# Proteome of Escherichia coli strain Ec775 biofilms without biocide [1-233 of 2571]

E. coli strain Ec775 was grown as a biofilm for 72 h in tenfold-diluted tryptic soy broth, then held 24 h at 20 °C in fresh medium with no biocide. The cells were then scraped, washed and lysed whole. It is the untreated parental reference in a study of biofilm adaptation to the cationic amine disinfectant TMN.

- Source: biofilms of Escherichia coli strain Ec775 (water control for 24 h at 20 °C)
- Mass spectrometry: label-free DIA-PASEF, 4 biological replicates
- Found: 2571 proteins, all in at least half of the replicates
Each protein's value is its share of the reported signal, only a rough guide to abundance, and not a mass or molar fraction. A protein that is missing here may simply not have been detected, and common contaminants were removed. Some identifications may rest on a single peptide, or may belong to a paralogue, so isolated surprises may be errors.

rank,gene,protein,amount (%)
1,ompA,Outer membrane protein A,0.99
2,tufA/tufB,Elongation factor Tu 1,0.94
3,hupA,DNA-binding protein HU-alpha,0.92
4,cspA,Cold shock protein CspA,0.9
5,rplF,Large ribosomal subunit protein uL6,0.84
6,rplQ,Large ribosomal subunit protein bL17,0.83
7,gapA,Glyceraldehyde-3-phosphate dehydrogenase A,0.82
8,eno,Enolase,0.81
9,rplA,Large ribosomal subunit protein uL1,0.8
10,rpsI,Small ribosomal subunit protein uS9,0.73
11,rpmD,Large ribosomal subunit protein uL30,0.71
12,rpsP,Small ribosomal subunit protein bS16,0.7
13,fusA,Elongation factor G,0.68
14,osmY,Osmotically-inducible protein Y,0.67
15,rplC,Large ribosomal subunit protein uL3,0.66
16,rplY,Large ribosomal subunit protein bL25,0.65
17,rplB,Large ribosomal subunit protein uL2,0.65
18,pflB,Formate acetyltransferase 1,0.63
19,rplX,Large ribosomal subunit protein uL24,0.61
20,hns,DNA-binding protein H-NS,0.61
21,rpsE,Small ribosomal subunit protein uS5,0.59
22,rpsR,Small ribosomal subunit protein bS18,0.59
23,rpsD,Small ribosomal subunit protein uS4,0.54
24,cspC,Cold shock-like protein CspC,0.54
25,cspE,Cold shock-like protein CspE,0.53
26,rpsA,Small ribosomal subunit protein bS1,0.52
27,aspA,Aspartate ammonia-lyase,0.51
28,adhE,Bifunctional aldehyde-alcohol dehydrogenase AdhE,0.51
29,ompX,Outer membrane protein X,0.48
30,rplL,Large ribosomal subunit protein bL12,0.48
31,rpsK,Small ribosomal subunit protein uS11,0.48
32,rpsG,Small ribosomal subunit protein uS7,0.48
33,dnaK,Chaperone protein DnaK,0.47
34,skp,Chaperone protein Skp,0.47
35,rpsT,Small ribosomal subunit protein bS20,0.47
36,rpmB,Large ribosomal subunit protein bL28,0.46
37,rpsC,Small ribosomal subunit protein uS3,0.46
38,rplE,Large ribosomal subunit protein uL5,0.44
39,rpsB,Small ribosomal subunit protein uS2,0.44
40,pgk,Phosphoglycerate kinase,0.43
41,atpD,ATP synthase subunit beta,0.43
42,gpmA,"2,3-bisphosphoglycerate-dependent phosphoglycerate mutase",0.43
43,groEL,Chaperonin GroEL,0.42
44,rplI,Large ribosomal subunit protein bL9,0.42
45,sra,Stationary-phase-induced ribosome-associated protein,0.42
46,kbp,Potassium binding protein Kbp,0.41
47,gadA,Glutamate decarboxylase alpha,0.41
48,mdh,Malate dehydrogenase,0.4
49,tig,Trigger factor,0.4
50,rplJ,Large ribosomal subunit protein uL10,0.4
51,fbaA,Fructose-bisphosphate aldolase class 2,0.38
52,rpsM,Small ribosomal subunit protein uS13,0.38
53,frr,Ribosome-recycling factor,0.38
54,yahO,Uncharacterized protein YahO,0.38
55,rplK,Large ribosomal subunit protein uL11,0.36
56,rpsU,Small ribosomal subunit protein bS21,0.36
57,ihfB,Integration host factor subunit beta,0.35
58,rplO,Large ribosomal subunit protein uL15,0.35
59,rplU,Large ribosomal subunit protein bL21,0.34
60,tsf,Elongation factor Ts,0.34
61,atpA,ATP synthase subunit alpha,0.33
62,wrbA,NAD(P)H dehydrogenase (quinone),0.33
63,yjbJ,UPF0337 protein YjbJ,0.33
64,rplM,Large ribosomal subunit protein uL13,0.33
65,rpsJ,Small ribosomal subunit protein uS10,0.33
66,rpoB,DNA-directed RNA polymerase subunit beta,0.33
67,rpsF,Small ribosomal subunit protein bS6,0.33
68,rplD,Large ribosomal subunit protein uL4,0.33
69,rplS,Large ribosomal subunit protein bL19,0.32
70,rplV,Large ribosomal subunit protein uL22,0.32
71,ompC,Outer membrane porin C,0.32
72,icd,Isocitrate dehydrogenase [NADP],0.31
73,galU,UTP--glucose-1-phosphate uridylyltransferase,0.31
74,rpoC,DNA-directed RNA polymerase subunit beta',0.3
75,adk,Adenylate kinase,0.3
76,lpp,Major outer membrane lipoprotein Lpp,0.29
77,purA,Adenylosuccinate synthetase,0.29
78,pykF,Pyruvate kinase I,0.29
79,pnp,Polyribonucleotide nucleotidyltransferase,0.29
80,rpmA,Large ribosomal subunit protein bL27,0.29
81,mglB,D-galactose/methyl-galactoside binding periplasmic protein MglB,0.29
82,ndk,Nucleoside diphosphate kinase,0.28
83,aceE,Pyruvate dehydrogenase E1 component,0.27
84,hslU,ATP-dependent protease ATPase subunit HslU,0.27
85,talB,Transaldolase B,0.26
86,ackA,Acetate kinase,0.26
87,gadC,Glutamate/gamma-aminobutyrate antiporter,0.26
88,efp,Elongation factor P,0.25
89,cspG,Cold shock-like protein CspG,0.25
90,rpmF,Large ribosomal subunit protein bL32,0.25
91,pfkA,ATP-dependent 6-phosphofructokinase isozyme 1,0.25
92,glyA,Serine hydroxymethyltransferase,0.24
93,bipA,Large ribosomal subunit assembly factor BipA,0.24
94,accB,Biotin carboxyl carrier protein of acetyl-CoA carboxylase,0.24
95,gltI,Glutamate/aspartate import solute-binding protein,0.24
96,deaD,ATP-dependent RNA helicase DeaD,0.24
97,ptsI,Phosphoenolpyruvate-protein phosphotransferase,0.23
98,ihfA,Integration host factor subunit alpha,0.23
99,tpiA,Triosephosphate isomerase,0.23
100,purC,Phosphoribosylaminoimidazole-succinocarboxamide synthase,0.23
101,crr,PTS system glucose-specific EIIA component,0.22
102,clpB,Chaperone protein ClpB,0.22
103,arcA,Aerobic respiration control protein ArcA,0.22
104,fliC,Flagellin,0.21
105,cysK,Cysteine synthase A,0.21
106,pepD,Cytosol non-specific dipeptidase,0.21
107,sucC,Succinate--CoA ligase [ADP-forming] subunit beta,0.21
108,rpoA,DNA-directed RNA polymerase subunit alpha,0.21
109,uspG,Universal stress protein UP12,0.21
110,fabI,Enoyl-[acyl-carrier-protein] reductase [NADH] FabI,0.21
111,ompF,Outer membrane porin F,0.21
112,upp,Uracil phosphoribosyltransferase,0.2
113,uspF,Universal stress protein F,0.2
114,aceF,Dihydrolipoyllysine-residue acetyltransferase component of pyruvate dehydrogenase complex,0.2
115,elaB,Protein ElaB,0.2
116,rpsS,Small ribosomal subunit protein uS19,0.19
117,pta,Phosphate acetyltransferase,0.19
118,thrS,Threonine--tRNA ligase,0.19
119,rplN,Large ribosomal subunit protein uL14,0.19
120,ydcS,Bifunctional polyhydroxybutyrate synthase / ABC transporter periplasmic binding protein,0.19
121,ecnB,Entericidin B,0.18
122,ycaC,Probable hydrolase YcaC,0.18
123,ridA,2-iminobutanoate/2-iminopropanoate deaminase,0.18
124,htpG,Chaperone protein HtpG,0.18
125,fkpA,FKBP-type peptidyl-prolyl cis-trans isomerase FkpA,0.18
126,rplR,Large ribosomal subunit protein uL18,0.18
127,aceA,Isocitrate lyase,0.18
128,yjdN,Protein YjdN,0.18
129,infB,Translation initiation factor IF-2,0.18
130,rpsH,Small ribosomal subunit protein uS8,0.18
131,pykA,Pyruvate kinase II,0.18
132,rho,Transcription termination factor Rho,0.17
133,rpsL,Small ribosomal subunit protein uS12,0.17
134,cydA,Cytochrome bd-I ubiquinol oxidase subunit 1,0.17
135,astC,Succinylornithine transaminase,0.17
136,prs,Ribose-phosphate pyrophosphokinase,0.17
137,groES,Co-chaperonin GroES,0.17
138,trxA,Thioredoxin 1,0.17
139,tolB,Tol-Pal system protein TolB,0.16
140,yeaG,Serine/threonine kinase YeaG,0.16
141,fklB,FKBP-type 22 kDa peptidyl-prolyl cis-trans isomerase,0.16
142,ahpC,Alkyl hydroperoxide reductase C,0.16
143,asnS,Asparagine--tRNA ligase,0.16
144,gpt,Xanthine-guanine phosphoribosyltransferase,0.16
145,yaeH,UPF0325 protein YaeH,0.16
146,ydcL,Uncharacterized lipoprotein YdcL,0.16
147,gltA,Citrate synthase,0.16
148,yfiF,Uncharacterized tRNA/rRNA methyltransferase YfiF,0.15
149,guaB,Inosine-5'-monophosphate dehydrogenase,0.15
150,rpsO,Small ribosomal subunit protein uS15,0.15
151,ftsH,ATP-dependent zinc metalloprotease FtsH,0.15
152,fruA,PTS system fructose-specific EIIB'BC component,0.15
153,oppA,Periplasmic oligopeptide-binding protein OppA,0.15
154,nusG,Transcription termination/antitermination protein NusG,0.15
155,lon,Lon protease,0.15
156,yajC,Sec translocon accessory complex subunit YajC,0.15
157,sucD,Succinate--CoA ligase [ADP-forming] subunit alpha,0.15
158,manX,PTS system mannose-specific EIIAB component,0.15
159,yhbY,RNA-binding protein YhbY,0.15
160,grcA,Autonomous glycyl radical cofactor,0.15
161,cbpA,Curved DNA-binding protein,0.15
162,rbsB,Ribose import binding protein RbsB,0.14
163,accC,Biotin carboxylase,0.14
164,manZ,PTS system mannose-specific EIID component,0.14
165,udp,Uridine phosphorylase,0.14
166,deoB,Phosphopentomutase,0.14
167,luxS,S-ribosylhomocysteine lyase,0.14
168,ssb,Single-stranded DNA-binding protein,0.14
169,rpmG,Large ribosomal subunit protein bL33,0.14
170,fabF,3-oxoacyl-[acyl-carrier-protein] synthase 2,0.14
171,lysS,Lysine--tRNA ligase,0.14
172,pckA,Phosphoenolpyruvate carboxykinase (ATP),0.14
173,fruK,1-phosphofructokinase,0.14
174,patD,Gamma-aminobutyraldehyde dehydrogenase,0.14
175,purD,Phosphoribosylamine--glycine ligase,0.13
176,lpdA,Dihydrolipoyl dehydrogenase,0.13
177,rpmE,Large ribosomal subunit protein bL31,0.13
178,yiaF,Uncharacterized protein YiaF,0.13
179,ygiW,Protein YgiW,0.13
180,hfq,RNA-binding protein Hfq,0.13
181,sspA,Stringent starvation protein A,0.13
182,grxC,Glutaredoxin 3,0.13
183,infC,Translation initiation factor IF-3,0.13
184,ppiB,Peptidyl-prolyl cis-trans isomerase B,0.13
185,rpsN,Small ribosomal subunit protein uS14,0.13
186,purH,Bifunctional purine biosynthesis protein PurH,0.13
187,yqjD,Uncharacterized protein YqjD,0.13
188,ptsH,Phosphocarrier protein HPr,0.13
189,aspC,Aspartate aminotransferase,0.13
190,kbl,2-amino-3-ketobutyrate coenzyme A ligase,0.12
191,pyrG,CTP synthase,0.12
192,nusA,Transcription termination/antitermination protein NusA,0.12
193,dppA,Dipeptide-binding protein,0.12
194,glnA,Glutamine synthetase,0.12
195,fruB,Multiphosphoryl transfer protein,0.12
196,mreB,Cell shape-determining protein MreB,0.12
197,tpx,Thiol peroxidase,0.12
198,yihI,Der GTPase-activating protein YihI,0.12
199,tdh,L-threonine 3-dehydrogenase,0.12
200,hldD,ADP-L-glycero-D-manno-heptose-6-epimerase,0.12
201,slyD,FKBP-type peptidyl-prolyl cis-trans isomerase SlyD,0.12
202,lrp,Leucine-responsive regulatory protein,0.12
203,atpG,ATP synthase gamma chain,0.12
204,yfcZ,UPF0381 protein YfcZ,0.12
205,gnd,"6-phosphogluconate dehydrogenase, decarboxylating",0.12
206,hflC,Modulator of FtsH protease HflC,0.11
207,recA,Protein RecA,0.11
208,rraA,Regulator of ribonuclease activity A,0.11
209,ftsZ,Cell division protein FtsZ,0.11
210,fabB,3-oxoacyl-[acyl-carrier-protein] synthase 1,0.11
211,sucB,Dihydrolipoyllysine-residue succinyltransferase component of 2-oxoglutarate dehydrogenase complex,0.11
212,fur,Ferric uptake regulation protein,0.11
213,glnB,Nitrogen regulatory protein P-II 1,0.11
214,yebF,Protein YebF,0.11
215,tcyJ,L-cystine-binding protein TcyJ,0.11
216,purF,Amidophosphoribosyltransferase,0.11
217,sdhA,Succinate dehydrogenase flavoprotein subunit,0.11
218,ldhA,D-lactate dehydrogenase,0.11
219,galF,UTP--glucose-1-phosphate uridylyltransferase,0.11
220,metK,S-adenosylmethionine synthase,0.11
221,ppa,Inorganic pyrophosphatase,0.11
222,tktA,Transketolase 1,0.11
223,proS,Proline--tRNA ligase,0.11
224,nfuA,Fe/S biogenesis protein NfuA,0.11
225,bfr,Bacterioferritin,0.11
226,glnH,Glutamine-binding periplasmic protein,0.11
227,maoP,Macrodomain Ori protein,0.1
228,yccJ,Uncharacterized protein YccJ,0.1
229,deoC,Deoxyribose-phosphate aldolase,0.1
230,dps,DNA protection during starvation protein,0.1
231,sodA,Superoxide dismutase [Mn],0.1
232,dsbA,Thiol:disulfide interchange protein DsbA,0.1
233,argT,Lysine/arginine/ornithine-binding periplasmic protein,0.1

OmpA, elongation factor Tu, HU-alpha and ribosomal proteins dominate, alongside glycolytic enzymes. The chaperones DnaK, GroEL, trigger factor and Skp are all among the abundant proteins, as is the fermentative enzyme AdhE.